== Cyclin-F proximity labelling by APEX2 in human SH-SY5Y neuroblastoma cells ==

Human SH-SY5Y neuroblastoma cells stably expressing an APEX2–cyclin-F fusion were treated with biotin-phenol and a short hydrogen peroxide pulse to biotinylate nearby proteins, which were then captured on streptavidin. Cells processed without biotin-phenol serve as the background control. Cyclin-F acts as the substrate adaptor of an SCF ubiquitin ligase and is mutated in some cases of amyotrophic lateral sclerosis.

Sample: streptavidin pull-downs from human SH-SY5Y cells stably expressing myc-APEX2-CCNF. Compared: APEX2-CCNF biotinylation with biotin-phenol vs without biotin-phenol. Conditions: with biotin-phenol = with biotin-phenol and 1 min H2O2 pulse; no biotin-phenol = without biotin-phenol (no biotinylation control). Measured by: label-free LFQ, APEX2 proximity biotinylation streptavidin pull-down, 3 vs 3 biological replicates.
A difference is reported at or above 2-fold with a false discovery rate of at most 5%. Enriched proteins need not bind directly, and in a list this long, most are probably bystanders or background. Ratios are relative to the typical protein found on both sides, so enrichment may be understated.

Of 1226 proteins tested, 342 were enriched.

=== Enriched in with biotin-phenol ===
UBAP2L: 89x; ANXA6: 76x; NEK9: 74x; GFPT1: 56x; MAP1B: 54x; CAPRIN1: 38x; PRRC2A: 33x; CTTN: 31x; ESYT1: 28x; FUBP1: 27x; SEC16A: 24x; UBAP2: 24x; PRRC2C: 23x.
VCP: 23x; CCNF: 22x; UPF1: 22x; TJP1: 22x; PUM1: 21x; IQGAP1: 20x; GCN1: 19x; FADS2: 19x; FKBP4: 19x; UBE2O: 19x; PPP2CA/PPP2CB: 19x; USP9X: 17x; NAP1L1: 17x.
NCAPD2: 16x; UBA6: 16x; USP10: 16x; DOCK7: 16x; EIF3E: 15x; ACTN4: 15x; GEMIN5: 14x; AFDN: 14x; IPO9: 13x; CAP1: 13x; EIF3L: 13x; SRRT: 12x; EIF3C/EIF3CL: 12x.
ANKRD17: 12x; GAPVD1: 11x; KIF5B: 11x; FLNB: 11x; GPHN: 10x; NUDT21: 9.6x; MAPRE1: 9.1x; ATXN10: 8.6x; ADSS2: 8.2x; NRDC: 8.1x; ATXN2L: 8x; NOL9: 7.8x; POLR2B: 7.8x.
CPSF6: 7.7x; ANXA7: 7.6x; IPO7: 7.5x; CCAR1: 7.4x; DDB1: 7.2x; RANBP2: 7.1x; TLN1: 7x; EIF4G1: 6.6x; LAS1L: 6.6x; SPART: 6.5x; POLR2A: 6.3x; EIF3I: 6.2x; PDCD5: 6.1x.
ERH: 6.1x; CKAP5: 6x; TXLNA: 5.9x; HSPA4L: 5.9x; CARM1: 5.8x; NCKAP1: 5.8x; TPT1: 5.7x; EEF1D: 5.7x; ATXN2: 5.2x; SEC23IP: 5.2x; DLGAP5: 5.1x; AGAP3: 5.1x; AIP: 5.1x.
NUFIP2: 5x; EPB41L3: 5x; UNC45A: 5x; SYAP1: 4.9x; G3BP2: 4.9x; EZR: 4.9x; LARP4: 4.9x; DBN1: 4.9x; EIF3A: 4.8x; STIP1: 4.8x; HARS1: 4.8x; CLUH: 4.7x; SF3B1: 4.6x.
STAT1: 4.5x; CLTC: 4.5x; ATP13A1: 4.5x; TXLNG: 4.4x; TRIM28: 4.3x; IPO4: 4.3x; DDX20: 4.3x; CNOT1: 4.2x; PRMT1: 4.2x; USP7: 4.1x; FXR2: 4.1x; AARS1: 4.1x; SKIC3: 4.1x.
IRS4: 4.1x; CNN3: 4x; EWSR1: 4x; ANXA11: 4x; TBCD: 3.9x; CSDE1: 3.9x; LRBA: 3.9x; U2SURP: 3.8x; CDC37: 3.8x; EDC4: 3.8x; PFN1: 3.8x; MMS19: 3.7x; CHERP: 3.7x.
RUVBL1: 3.7x; TSG101: 3.7x; YTHDC2: 3.6x; LCP1: 3.6x; OGT: 3.6x; EIF3B: 3.5x; NHLRC2: 3.5x; SEC23A: 3.4x; HCFC1: 3.4x; NCAPH: 3.3x; HSPA4: 3.3x; EIF2A: 3.3x; EIF3K: 3.3x.
KCTD12: 3.2x; FUBP3: 3.2x; PABPC4: 3.2x; ALDOA: 3.1x; ELP1: 3.1x; AP2B1: 3.1x; YWHAZ: 3.1x; G3BP1: 3x; DPYSL3: 3x; EDC3: 3x; TNPO1: 3x; GLRX3: 3x; THUMPD3: 3x.
DBNL: 3x; SEPTIN7: 3x; EXOSC10: 2.9x; TAF15: 2.9x; FLNA: 2.9x; SMC2: 2.9x; KPNA3: 2.8x; FUS: 2.8x; LARP1: 2.8x; CAMK2D: 2.8x; YWHAB: 2.8x; KHSRP: 2.8x; DNAJA2: 2.8x.
FMR1: 2.8x; PDCD4: 2.7x; GSPT1: 2.7x; SEC23B: 2.7x; DNM1L: 2.7x; SMN1: 2.7x; SYNCRIP: 2.6x; EEF1B2: 2.6x; SPTLC1: 2.6x; SNX9: 2.6x; IMPDH2: 2.6x; RANGAP1: 2.6x; PPM1G: 2.6x.
PSMD2: 2.6x; GDI2: 2.6x; SF3B3: 2.6x; RPS6KA3: 2.6x; KIF11: 2.6x; PSME2: 2.6x; YWHAE: 2.6x; STAT3: 2.6x; HUWE1: 2.5x; ARL2: 2.5x; FKBP3: 2.5x; MAP4: 2.5x; SH3GLB1: 2.5x.
EFTUD2: 2.5x; KLC1: 2.5x; PAIP1: 2.5x; SRPK1: 2.5x; EIF4G3: 2.5x; VPS35: 2.5x; CYFIP1: 2.5x; COPE: 2.4x; PDLIM5: 2.4x; FHL1: 2.4x; IMPDH1: 2.4x; ANP32B: 2.4x; EIF3G: 2.4x.
NUP160: 2.4x; AP3B1: 2.4x; EIF2B3: 2.4x; ZC3H15: 2.4x; ZC3HAV1: 2.4x; PABPC1: 2.3x; MYL6: 2.3x; TK1: 2.3x; YTHDF2: 2.3x; KPNA2: 2.3x; XRN1: 2.3x; KPNB1: 2.3x; GEMIN4: 2.3x.
RTCB: 2.3x; NUP133: 2.3x; THRAP3: 2.3x; NEMF: 2.3x; FERMT2: 2.2x; TPM3: 2.2x; SCAMP3: 2.2x; SNRNP70: 2.2x; DHX36: 2.2x; AIMP2: 2.2x; DDX23: 2.2x; RAC1/RAC2: 2.2x; TUBA1A/TUBA3E: 2.2x.
FDPS: 2.1x; RABL6: 2.1x; DNM2: 2.1x; FXR1: 2.1x; PSMC4: 2.1x; DDX1: 2.1x; HNRNPDL: 2.1x; ABCF2: 2.1x; PAICS: 2x; XPO5: 2x; CKB: 2x; MATR3: 2x; SEC24A: 2x.

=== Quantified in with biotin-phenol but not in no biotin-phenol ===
HGS: 3/3 replicates; TFG: 3/3 replicates; SRI: 3/3 replicates; HECTD1: 3/3 replicates; CIAPIN1: 3/3 replicates; CTNNB1: 3/3 replicates; AKAP1: 3/3 replicates; STAM: 3/3 replicates; CTNND1: 3/3 replicates; SEC24B: 3/3 replicates; PDLIM1: 3/3 replicates; CAST: 3/3 replicates; LASP1: 3/3 replicates; TJP2: 3/3 replicates; DHX29: 3/3 replicates; DPYSL2: 3/3 replicates; INF2: 3/3 replicates; GAK: 3/3 replicates; FAM120A: 3/3 replicates; ANK3: 3/3 replicates; CHUK: 3/3 replicates; OGA: 3/3 replicates; PRRC2B: 3/3 replicates; SUGT1: 3/3 replicates.
MARCKS: 3/3 replicates; SNRPE: 3/3 replicates; HMOX2: 3/3 replicates; YLPM1: 3/3 replicates; ASCC3: 3/3 replicates; USP15: 3/3 replicates; BCR: 3/3 replicates; RTN3: 3/3 replicates; ZFYVE16: 3/3 replicates; CLASP2: 3/3 replicates; PDCD6: 3/3 replicates; DSG2: 3/3 replicates; ST13/ST13P4/ST13P5: 3/3 replicates; ZNF598: 3/3 replicates; SPCS2: 3/3 replicates; USP24: 3/3 replicates; SPTLC2: 3/3 replicates; CPSF7: 3/3 replicates; SYNGR2: 3/3 replicates; RUFY1: 3/3 replicates; PKN2: 3/3 replicates; CCDC6: 3/3 replicates; DICER1: 3/3 replicates; TUT4: 3/3 replicates.
RBM4/RBM4B: 3/3 replicates; MPRIP: 3/3 replicates; TBC1D15: 3/3 replicates; JPT2: 3/3 replicates; EPS15: 3/3 replicates; KIF1A: 3/3 replicates; TBC1D4: 3/3 replicates; EIF3J: 3/3 replicates; FKBP1A: 3/3 replicates; EPB41L2: 3/3 replicates; ZYX: 3/3 replicates; GIT1: 3/3 replicates; ARID1A: 3/3 replicates; CDC42: 3/3 replicates; TP53BP2: 3/3 replicates; LTV1: 3/3 replicates; SMAD4: 3/3 replicates; PML: 3/3 replicates; WDR81: 3/3 replicates; PI4KA: 3/3 replicates; REPS1: 3/3 replicates; PAWR: 3/3 replicates; CDK4: 3/3 replicates; GNPDA1: 3/3 replicates.
NMT1: 3/3 replicates; CAPZA2: 3/3 replicates; USP16: 3/3 replicates; HELZ: 3/3 replicates; RBM27: 3/3 replicates; RBM10: 3/3 replicates; LIMA1: 3/3 replicates; GARRE1: 3/3 replicates; NFKB2: 3/3 replicates; CEP170: 3/3 replicates; CDC27: 3/3 replicates; GEMIN2: 3/3 replicates; IST1: 3/3 replicates; OSBPL9: 3/3 replicates; MAVS: 3/3 replicates; PPP1R12A: 3/3 replicates; SLK: 3/3 replicates; FLII: 3/3 replicates; STUB1: 3/3 replicates; LGALS3: 3/3 replicates; BCAT1: 3/3 replicates; UBE3A: 3/3 replicates; USP11: 3/3 replicates; KEAP1: 3/3 replicates.
ARHGEF2: 3/3 replicates; NT5DC1: 3/3 replicates; CAPN2: 3/3 replicates; HBS1L: 3/3 replicates; PRKAA1: 3/3 replicates; PLCG1: 3/3 replicates; RACGAP1: 3/3 replicates; TRMT2A: 3/3 replicates; PBK: 3/3 replicates; GCLM: 3/3 replicates; ERCC6L: 3/3 replicates; SEPTIN11: 3/3 replicates.

Cyclin-F itself is strongly enriched, as expected from self-labelling by the fused peroxidase, and VCP, a known cyclin-F partner, is among the top hits. Many enriched proteins are cytoplasmic RNA-granule and translation regulators (UBAP2L, UBAP2, CAPRIN1, PRRC2A, PRRC2C, USP10, PUM1), alongside ubiquitin-system enzymes such as USP9X, UBA6 and UBE2O. Proximity labelling captures neighbours, not only direct binders.